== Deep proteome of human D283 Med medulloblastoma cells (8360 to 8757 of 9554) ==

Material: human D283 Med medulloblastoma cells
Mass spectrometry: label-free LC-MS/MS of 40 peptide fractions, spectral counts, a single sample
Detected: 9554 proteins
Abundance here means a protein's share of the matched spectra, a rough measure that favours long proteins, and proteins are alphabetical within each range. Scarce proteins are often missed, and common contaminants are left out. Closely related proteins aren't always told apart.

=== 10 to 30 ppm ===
ABCA8 – ABC-type organic anion transporter ABCA8
ABHD17A – Alpha/beta hydrolase domain-containing protein 17A
ABHD17C – Alpha/beta hydrolase domain-containing protein 17C
ABHD18 – Protein ABHD18
ACSM3 – Acyl-coenzyme A synthetase ACSM3, mitochondrial
ADAM23 – Disintegrin and metalloproteinase domain-containing protein 23
ADAT2 – tRNA-specific adenosine deaminase 2
ADCY3 – Adenylate cyclase type 3
ADGRA2 – Adhesion G protein-coupled receptor A2
ADGRF5 – Adhesion G protein-coupled receptor F5
AEN – Apoptosis-enhancing nuclease
AFMID – Kynurenine formamidase
AGO4 – Protein argonaute-4
AGPAT2 – 1-acyl-sn-glycerol-3-phosphate acyltransferase beta
AJM1 – Apical junction component 1 homolog
AKAP5 – A-kinase anchor protein 5
AKIRIN2 – Akirin-2
AKT1S1 – Proline-rich AKT1 substrate 1
ALDH3B1 – Aldehyde dehydrogenase family 3 member B1
ALKBH3 – Alpha-ketoglutarate-dependent dioxygenase alkB homolog 3
ALKBH4 – Alpha-ketoglutarate-dependent dioxygenase alkB homolog 4
ALKBH6 – Probable RNA/DNA demethylase ALKBH6
ANAPC13 – Anaphase-promoting complex subunit 13
ANK1 – Ankyrin-1
ANKRD13C – Ankyrin repeat domain-containing protein 13C
ANKRD33B – Ankyrin repeat domain-containing protein 33B
APOL2 – Apolipoprotein L2
ARL5A – ADP-ribosylation factor-like protein 5A
ARMC7 – Armadillo repeat-containing protein 7
ARMCX5 – Armadillo repeat-containing X-linked protein 5
ARPC3 – Actin-related protein 2/3 complex subunit 3
ART5 – Ecto-ADP-ribosyltransferase 5
ASB1 – Ankyrin repeat and SOCS box protein 1
ATG14 – Beclin 1-associated autophagy-related key regulator
ATP6V1G1 – V-type proton ATPase subunit G 1
ATPSCKMT – ATP synthase subunit C lysine N-methyltransferase
AXIN2 – Axin-2
B4GALT2 – Beta-1,4-galactosyltransferase 2
BASP1 – Brain acid soluble protein 1
BCL2L2 – Bcl-2-like protein 2
BCL7A – B-cell CLL/lymphoma 7 protein family member A
BEND5 – BEN domain-containing protein 5
BNC2 – Zinc finger protein basonuclin-2
BOK – Bcl-2-related ovarian killer protein
C11orf96 – Uncharacterized protein C11orf96
C2orf76 – UPF0538 protein C2orf76
C5orf22 – UPF0489 protein C5orf22
CA10 – Carbonic anhydrase-related protein 10
CAB39L – Calcium-binding protein 39-like
CACNB4 – Voltage-dependent L-type calcium channel subunit beta-4
CAPN10 – Calpain-10
CASD1 – N-acetylneuraminate (7)9-O-acetyltransferase
CASP3 – Caspase-3
CASP6 – Caspase-6
CCDC112 – Coiled-coil domain-containing protein 112
CCDC18 – Coiled-coil domain-containing protein 18
CCDC85B – Coiled-coil domain-containing protein 85B
CCDC91 – Coiled-coil domain-containing protein 91
CCNE2 – G1/S-specific cyclin-E2
CCSAP – Centriole, cilia and spindle-associated protein
CD82 – CD82 antigen
CDC37L1 – Hsp90 co-chaperone Cdc37-like 1
CDC42BPG – Serine/threonine-protein kinase MRCK gamma
CDH15 – Cadherin-15
CDK20 – Cyclin-dependent kinase 20
CDKL5 – Cyclin-dependent kinase-like 5
CDKN2C – Cyclin-dependent kinase 4 inhibitor C
CENPH – Centromere protein H
CEP20 – Centrosomal protein 20
CFAP410 – Cilia- and flagella-associated protein 410
CFLAR – CASP8 and FADD-like apoptosis regulator
CGREF1 – Cell growth regulator with EF hand domain protein 1
CHFR – E3 ubiquitin-protein ligase CHFR
CHRM3 – Muscarinic acetylcholine receptor M3
CHRNB2 – Neuronal acetylcholine receptor subunit beta-2
CHST3 – Carbohydrate sulfotransferase 3
CNPY4 – Protein canopy homolog 4
CRCP – DNA-directed RNA polymerase III subunit RPC9
CREB3L2 – Cyclic AMP-responsive element-binding protein 3-like protein 2
CRELD2 – Protein disulfide isomerase CRELD2
CRX – Cone-rod homeobox protein
CUEDC1 – CUE domain-containing protein 1
CXCL12 – Stromal cell-derived factor 1
CXXC4 – CXXC-type zinc finger protein 4
DCLRE1C – Protein artemis
DDX19B – ATP-dependent RNA helicase DDX19B
DESI2 – Deubiquitinase DESI2
DGKB – Diacylglycerol kinase beta
DGKH – Diacylglycerol kinase eta
DHDDS – Dehydrodolichyl diphosphate synthase complex subunit DHDDS
DHRS2 – Dehydrogenase/reductase SDR family member 2, mitochondrial
DLG4 – Disks large homolog 4
DLGAP4 – Disks large-associated protein 4
DUSP16 – Dual specificity protein phosphatase 16
DYNLT3 – Dynein light chain Tctex-type 3
DYRK1B – Dual specificity tyrosine-phosphorylation-regulated kinase 1B
DZIP1L – Cilium assembly protein DZIP1L
E2F2 – Transcription factor E2F2
EDA – Ectodysplasin-A
EFHD1 – EF-hand domain-containing protein D1
EIF1 – Eukaryotic translation initiation factor 1
ELK1 – ETS domain-containing protein Elk-1
ELOB – Elongin-B
ELOVL4 – Very long chain fatty acid elongase 4
EMP3 – Epithelial membrane protein 3
ENOX1 – Ecto-NOX disulfide-thiol exchanger 1
ENTPD7 – Ectonucleoside triphosphate diphosphohydrolase 7
EPHB2 – Ephrin type-B receptor 2
EPPK1 – Epiplakin
ESRRG – Estrogen-related receptor gamma
EYA2 – Protein phosphatase EYA2
F10 – Coagulation factor X
FADD – FAS-associated death domain protein
FAM76A – Protein FAM76A
FAM89B – Leucine repeat adapter protein 25
FBXL16 – F-box/LRR-repeat protein 16
FBXL7 – F-box/LRR-repeat protein 7
FGF13 – Fibroblast growth factor 13
FGF2 – Fibroblast growth factor 2
FHIT – Bis(5'-adenosyl)-triphosphatase
FNDC10 – Fibronectin type III domain-containing protein 10
FOXD1 – Forkhead box protein D1
FUT3/FUT5 – 3-galactosyl-N-acetylglucosaminide 4-alpha-L-fucosyltransferase FUT3
GABPB2 – GA-binding protein subunit beta-2
GALNS – N-acetylgalactosamine-6-sulfatase
GANC – Neutral alpha-glucosidase C
GINM1 – Glycoprotein integral membrane protein 1
GMNN – Geminin
GOLGA7 – Golgin subfamily A member 7
GPC5 – Glypican-5
GPR108 – Protein GPR108
GRAMD1C – Protein Aster-C
GRK3 – G protein-coupled receptor kinase 3
GRK5 – G protein-coupled receptor kinase 5
GTF2H2C – General transcription factor IIH subunit 2-like protein
GTF2H5 – General transcription factor IIH subunit 5
GUCD1 – Protein GUCD1
HEMK2 – Methyltransferase HEMK2
HLA-C – HLA class I histocompatibility antigen, C alpha chain
HOXC6 – Homeobox protein Hox-C6
ID1 – DNA-binding protein inhibitor ID-1
IFT70B – Intraflagellar transport protein 70B
IGSF9B – Protein turtle homolog B
IL10RB – Interleukin-10 receptor subunit beta
IMMP2L – Mitochondrial inner membrane protease subunit 2
ING2 – Inhibitor of growth protein 2
INSM1 – Insulinoma-associated protein 1
IP6K2 – Inositol hexakisphosphate kinase 2
IRF7 – Interferon regulatory factor 7
JPH3 – Junctophilin-3
KAT2B – Histone acetyltransferase KAT2B
KATNBL1 – KATNB1-like protein 1
KBTBD7 – Kelch repeat and BTB domain-containing protein 7
KCTD6 – BTB/POZ domain-containing protein KCTD6
KCTD8 – BTB/POZ domain-containing protein KCTD8
KDM4C – Lysine-specific demethylase 4C
KLF9 – Krueppel-like factor 9
KLHL32 – Kelch-like protein 32
KRT19 – Keratin, type I cytoskeletal 19
KXD1 – KxDL motif-containing protein 1
LARGE2 – Xylosyl- and glucuronyltransferase LARGE2
LDLRAD3 – Low-density lipoprotein receptor class A domain-containing protein 3
LENG1 – Leukocyte receptor cluster member 1
LETM2 – LETM1 domain-containing protein LETM2, mitochondrial
LGR5 – Leucine-rich repeat-containing G-protein coupled receptor 5
LHFPL2 – LHFPL tetraspan subfamily member 2 protein
LHFPL6 – LHFPL tetraspan subfamily member 6 protein
LRFN4 – Leucine-rich repeat and fibronectin type-III domain-containing protein 4
LRP11 – Low-density lipoprotein receptor-related protein 11
LRRC49 – Leucine-rich repeat-containing protein 49
LRRTM2 – Leucine-rich repeat transmembrane neuronal protein 2
LSM3 – U6 snRNA-associated Sm-like protein LSm3
LSM8 – U6 snRNA-associated Sm-like protein LSm8
MAGEA10 – Melanoma-associated antigen 10
MAGEA6 – Melanoma-associated antigen 6
MAML2 – Mastermind-like protein 2
MANSC1 – MANSC domain-containing protein 1
MAP3K15 – Mitogen-activated protein kinase kinase kinase 15
MBNL2 – Muscleblind-like protein 2
MBNL3 – Muscleblind-like protein 3
MDP1 – Magnesium-dependent phosphatase 1
MEA1 – Male-enhanced antigen 1
METTL25B – Methyltransferase-like protein 25B
METTL6 – tRNA N(3)-cytidine methyltransferase METTL6
MFSD12 – Major facilitator superfamily domain-containing protein 12
MFSD14A – Hippocampus abundant transcript 1 protein
MFSD14B – Hippocampus abundant transcript-like protein 1
MICAL2 – [F-actin]-monooxygenase MICAL2
MICU3 – Calcium uptake protein 3, mitochondrial
MINDY4 – Probable ubiquitin carboxyl-terminal hydrolase MINDY-4
MLLT11 – Protein AF1q
MOAP1 – Modulator of apoptosis 1
MRPL35 – Large ribosomal subunit protein bL35m
MTARC1 – Mitochondrial amidoxime-reducing component 1
MYD88 – Myeloid differentiation primary response protein MyD88
MYO5C – Unconventional myosin-Vc
N4BP3 – NEDD4-binding protein 3
NACAD – NAC-alpha domain-containing protein 1
NCALD – Neurocalcin-delta
NCBP2AS2 – Protein NCBP2AS2
NDEL1 – Nuclear distribution protein nudE-like 1
NDRG4 – Protein NDRG4
NECAB2 – N-terminal EF-hand calcium-binding protein 2
NKX3-2 – Homeobox protein Nkx-3.2
NOD1 – Nucleotide-binding oligomerization domain-containing protein 1
NPHS1 – Nephrin
NRCAM – Neuronal cell adhesion molecule
NRXN1 – Neurexin-1
NSRP1 – Nuclear speckle splicing regulatory protein 1
NUDT2 – Bis(5'-nucleosyl)-tetraphosphatase [asymmetrical]
OLFML3 – Olfactomedin-like protein 3
ONECUT3/ONECUT2 – One cut domain family member 3
OSCP1 – Protein OSCP1
OTUB2 – Ubiquitin thioesterase OTUB2
OVCA2 – Esterase OVCA2
PAGR1 – PAXIP1-associated glutamate-rich protein 1
PAWR – PRKC apoptosis WT1 regulator protein
PCDH18 – Protocadherin-18
PCDH9 – Protocadherin-9
PCDHA11 – Protocadherin alpha-11
PCDHB14 – Protocadherin beta-14
PCED1A – PC-esterase domain-containing protein 1A
PCGF3 – Polycomb group RING finger protein 3
PDIK1L – Serine/threonine-protein kinase PDIK1L
PDRG1 – p53 and DNA damage-regulated protein 1
PGBD1 – PiggyBac transposable element-derived protein 1
PHOSPHO1 – Phosphoethanolamine/phosphocholine phosphatase
PHTF1 – Protein PHTF1
PIEZO2 – Piezo-type mechanosensitive ion channel component 2
PIGH – Phosphatidylinositol N-acetylglucosaminyltransferase subunit H
PIGM – GPI alpha-1,4-mannosyltransferase I, catalytic subunit
PIK3R3 – Phosphatidylinositol 3-kinase regulatory subunit gamma
PIM1 – Serine/threonine-protein kinase pim-1
PINX1 – PIN2/TERF1-interacting telomerase inhibitor 1
PKIA – cAMP-dependent protein kinase inhibitor alpha
PLEKHG5 – Pleckstrin homology domain-containing family G member 5
PLEKHO2 – Pleckstrin homology domain-containing family O member 2
PLIN5 – Perilipin-5
PMM1 – Phosphomannomutase 1
PMS2 – Mismatch repair endonuclease PMS2
PNKD – Probable thioesterase PNKD
PNMA3 – Paraneoplastic antigen Ma3
PNRC1 – Proline-rich nuclear receptor coactivator 1
POLH – DNA polymerase eta
POM121C – Nuclear envelope pore membrane protein POM 121C
POTEJ – POTE ankyrin domain family member J
PPP1CC – Serine/threonine-protein phosphatase PP1-gamma catalytic subunit
PPP2R2D – Serine/threonine-protein phosphatase 2A 55 kDa regulatory subunit B delta isoform
PRKAG2 – 5'-AMP-activated protein kinase subunit gamma-2
PRNP – Major prion protein
PRR5L – Proline-rich protein 5-like
PRRX2 – Paired mesoderm homeobox protein 2
PRSS12 – Neurotrypsin
PTPRG – Receptor-type tyrosine-protein phosphatase gamma
PTPRR – Receptor-type tyrosine-protein phosphatase R
RAB8B – Ras-related protein Rab-8B
RAB9A – Ras-related protein Rab-9A
RAD23A – UV excision repair protein RAD23 homolog A
RBAK – RB-associated KRAB zinc finger protein
RCE1 – CAAX prenyl protease 2
RENBP – N-acylglucosamine 2-epimerase
RGN – Regucalcin
RGS3 – Regulator of G-protein signaling 3
RHOBTB3 – Rho-related BTB domain-containing protein 3
RIMS3 – Regulating synaptic membrane exocytosis protein 3
RNF170 – E3 ubiquitin-protein ligase RNF170
RNF216 – E3 ubiquitin-protein ligase RNF216
RNPEPL1 – Aminopeptidase RNPEPL1
ROBO3 – Roundabout homolog 3
RPS6KA6 – Ribosomal protein S6 kinase alpha-6
SEMA4F – Semaphorin-4F
SENP8 – Sentrin-specific protease 8
SFR1 – Swi5-dependent recombination DNA repair protein 1 homolog
SGK3 – Serine/threonine-protein kinase Sgk3
SGTB – Small glutamine-rich tetratricopeptide repeat-containing protein beta
SH3BP2 – SH3 domain-binding protein 2
SH3BP5L – SH3 domain-binding protein 5-like
SHROOM1 – Protein Shroom1
SIKE1 – Suppressor of IKBKE 1
SIX3 – Homeobox protein SIX3
SKA1 – SKA complex subunit 1
SLC10A4 – Sodium/bile acid cotransporter 4
SLC17A5 – Sialin
SLC25A18 – Mitochondrial glutamate carrier 2
SLC2A12 – Solute carrier family 2, facilitated glucose transporter member 12
SLC35B3 – Adenosine 3'-phospho 5'-phosphosulfate transporter 2
SLC35C2 – Solute carrier family 35 member C2
SLC36A4 – Neutral amino acid uniporter 4
SLC38A3 – Sodium-coupled neutral amino acid transporter 3
SLC38A7 – Sodium-coupled neutral amino acid transporter 7
SLC38A9 – Neutral amino acid transporter 9
SLC49A4 – Solute carrier family 49 member 4
SLC6A8 – Sodium- and chloride-dependent creatine transporter 1
SLC9A6 – Sodium/hydrogen exchanger 6
SMIM12 – Small integral membrane protein 12
SMPD1 – Sphingomyelin phosphodiesterase
SMPDL3A – Cyclic GMP-AMP phosphodiesterase SMPDL3A
SNAPC2 – snRNA-activating protein complex subunit 2
SOX12 – Transcription factor SOX-12
SOX5 – Transcription factor SOX-5
SPIN4 – Spindlin-4
SPPL2A – Signal peptide peptidase-like 2A
SPRED2 – Sprouty-related, EVH1 domain-containing protein 2
SPRYD3 – SPRY domain-containing protein 3
SSBP2 – Single-stranded DNA-binding protein 2
ST3GAL3 – CMP-N-acetylneuraminate-beta-1,4-galactoside alpha-2,3-sialyltransferase
STAM2 – Signal transducing adapter molecule 2
STK32C – Serine/threonine-protein kinase 32C
STRIP2 – Striatin-interacting protein 2
STX17 – Syntaxin-17
SUMF1 – Formylglycine-generating enzyme
SUSD6 – Sushi domain-containing protein 6
SYBU – Syntabulin
TAF9B – Transcription initiation factor TFIID subunit 9B
TBRG1 – Transforming growth factor beta regulator 1
TCF19 – Transcription factor 19
TEN1 – CST complex subunit TEN1
TESK1 – Dual specificity testis-specific protein kinase 1
TESK2 – Dual specificity testis-specific protein kinase 2
TFDP2 – Transcription factor Dp-2
TGDS – dTDP-D-glucose 4,6-dehydratase
TGM2 – Protein-glutamine gamma-glutamyltransferase 2
TIMP1 – Metalloproteinase inhibitor 1
TMC6 – Transmembrane channel-like protein 6
TMCO3 – Transmembrane and coiled-coil domain-containing protein 3
TMEM169 – Transmembrane protein 169
TMEM231 – Transmembrane protein 231
TMEM237 – Transmembrane protein 237
TNFRSF21 – Tumor necrosis factor receptor superfamily member 21
TP53INP2 – Tumor protein p53-inducible nuclear protein 2
TPCN2 – Two pore channel protein 2
TRADD – Tumor necrosis factor receptor type 1-associated DEATH domain protein
TRIM16 – Tripartite motif-containing protein 16
TRIM23 – E3 ubiquitin-protein ligase TRIM23
TRIM47 – E3 ubiquitin-protein ligase TRIM47
TRIM8 – E3 ubiquitin-protein ligase TRIM8
TRNP1 – TMF-regulated nuclear protein 1
TSC22D2 – TSC22 domain family protein 2
TSPAN15 – Tetraspanin-15
TSPYL2 – Testis-specific Y-encoded-like protein 2
TSR3 – 18S rRNA aminocarboxypropyltransferase
TUSC1 – Tumor suppressor candidate gene 1 protein
TVP23B – Golgi apparatus membrane protein TVP23 homolog B
UBXN4 – UBX domain-containing protein 4
UVSSA – UV-stimulated scaffold protein A
VAMP2 – Vesicle-associated membrane protein 2
VMP1 – Vacuole membrane protein 1
WNT5B – Protein Wnt-5b
YIPF1 – Protein YIPF1
YIPF4 – Protein YIPF4
YWHAG – 14-3-3 protein gamma
ZBED3 – Zinc finger BED domain-containing protein 3
ZBTB38 – Zinc finger and BTB domain-containing protein 38
ZBTB4 – Zinc finger and BTB domain-containing protein 4
ZCCHC10 – Zinc finger CCHC domain-containing protein 10
ZDHHC16 – Palmitoyltransferase ZDHHC16
ZDHHC24 – Probable palmitoyltransferase ZDHHC24
ZDHHC3 – Palmitoyltransferase ZDHHC3
ZKSCAN5 – Zinc finger protein with KRAB and SCAN domains 5
ZNF10 – Zinc finger protein 10
ZNF100 – Zinc finger protein 100
ZNF107 – Zinc finger protein 107
ZNF232 – Zinc finger protein 232
ZNF251 – Zinc finger protein 251
ZNF253 – Zinc finger protein 253
ZNF26 – Zinc finger protein 26
ZNF264 – Zinc finger protein 264
ZNF280A – Zinc finger protein 280A
ZNF282 – Zinc finger protein 282
ZNF331 – Zinc finger protein 331
ZNF394 – Zinc finger protein 394
ZNF395 – Zinc finger protein 395
ZNF398 – Zinc finger protein 398
ZNF41 – Zinc finger protein 41
ZNF425 – Zinc finger protein 425
ZNF43 – Zinc finger protein 43
ZNF45 – Zinc finger protein 45
ZNF468 – Zinc finger protein 468
ZNF484 – Zinc finger protein 484
ZNF486 – Zinc finger protein 486
ZNF543 – Zinc finger protein 543
ZNF550 – Zinc finger protein 550
ZNF564 – Zinc finger protein 564
ZNF568 – Zinc finger protein 568
ZNF585A – Zinc finger protein 585A
ZNF653 – Zinc finger protein 653
ZNF692 – Zinc finger protein 692
ZNF707 – Zinc finger protein 707
ZNF714 – Zinc finger protein 714
ZNF736 – Zinc finger protein 736
ZNF74 – Zinc finger protein 74
ZNF766 – Zinc finger protein 766
ZNF776 – Zinc finger protein 776
ZNF780A – Zinc finger protein 780A
ZNF813 – Zinc finger protein 813
ZNF837 – Zinc finger protein 837
ZNHIT3 – Zinc finger HIT domain-containing protein 3
ZNRF2 – E3 ubiquitin-protein ligase ZNRF2